ACADSB (Uncharacterized protein), Cavia porcellus

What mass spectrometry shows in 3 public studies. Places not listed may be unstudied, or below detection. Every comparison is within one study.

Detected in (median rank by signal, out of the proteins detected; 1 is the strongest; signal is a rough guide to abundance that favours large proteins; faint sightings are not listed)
• choroid — no. 560 of 6700 (1 study)
• cochlea — no. 260 of 1300 (1 study)
• retina — no. 810 of 6600 (1 study)
• sclera — no. 900 of 6100 (1 study)

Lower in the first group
• aortic constriction plus isoproterenol heart failure vs sham control [left ventricle free wall of guinea pig hearts]: 1.4-fold (n=4)